Mus musculus Eml5 Echinoderm microtubule-associated protein-like 5

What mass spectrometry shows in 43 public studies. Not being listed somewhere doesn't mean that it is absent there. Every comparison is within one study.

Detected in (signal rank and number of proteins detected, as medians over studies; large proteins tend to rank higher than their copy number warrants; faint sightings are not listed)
• forearm bone — #260 of 6400 (1 study)
• calvaria — #230 of 4600 (1 study)
• femur — #270 of 6200 (1 study)
• pelvis — #290 of 6100 (1 study)
• dorsal root ganglion — #850 of 8800 (2 studies, 820 to 880)
• cerebellum — #1200 of 6600 (3 studies, 860 to 3400)
• lung adenocarcinoma cells — #1400 of 5500 (1 study)
• fetal liver HSPCs — #1200 of 3800 (1 study)
• mast cells — #1700 of 6600 (1 study)
• astrocytes — #1700 of 5500 (1 study)
• striatum — #2200 of 7800 (3 studies, 930 to 5400)
• RAW264.7 cells (Mus musculus with Streptococcus suis) — #1500 of 2800 (1 study)
• brain — #2800 of 6900 (7 studies, 760 to 5000)
• hippocampus — #2900 of 6900 (4 studies, 820 to 5000)
• MIN6 cells — #3300 of 8300 (1 study)
• retina — #2800 of 5900 (4 studies, 1200 to 5000)
• neural retina — #2900 of 6200 (2 studies, 2200 to 3600)
• cortical GFP-negative cells — #2200 of 3200 (1 study)
• spleen — #3900 of 8800 (2 studies, 2100 to 5700)
• colon — #3800 of 7400 (2 studies, 920 to 6800)
• bEnd.3 cells — #3600 of 5600 (1 study)
• AML cells — #3800 of 5600 (1 study)
• cerebral cortex — #4500 of 7100 (4 studies, 4000 to 4900)
• thalamus — #6100 of 8800 (1 study)
• primary neurons — #6300 of 9200 (1 study)
• kidney — #6800 of 11000 (1 study)

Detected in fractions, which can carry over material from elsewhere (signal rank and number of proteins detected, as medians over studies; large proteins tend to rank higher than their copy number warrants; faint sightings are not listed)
• retina, membranes — #640 of 4200 (1 study)

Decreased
• CMTR1 conditional knockout (Emx1-Cre) vs wild type — hippocampus of 10-week-old male mice — 1.4x (n=4)
• liver-specific Uox knockout vs control — kidney of mice with hepatocyte-specific Uox deletion and control mice — 2x (n=6)

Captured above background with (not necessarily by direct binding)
• Anxa1-Cre APEX2 pull-down vs Cre-negative control, Lrrk2 G2019S vehicle — streptavidin pull-downs of APEX2-biotinylated proteins from the striatum of adult mice with Anxa1-Cre-targeted dopamine axons — quantified only in G2019S vehicle (n=3)
• Anxa1-Cre APEX2 pull-down vs Cre-negative control, Lrrk2 G2019S vehicle — streptavidin pull-downs of APEX2-biotinylated proteins from the substantia nigra pars compacta of adult mice with Anxa1-Cre-targeted dopamine neurons — quantified only in G2019S vehicle (n=3)

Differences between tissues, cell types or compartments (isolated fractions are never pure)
• nucleus vs whole cell input — mouse neural stem cells — 5.3x lower (n=4)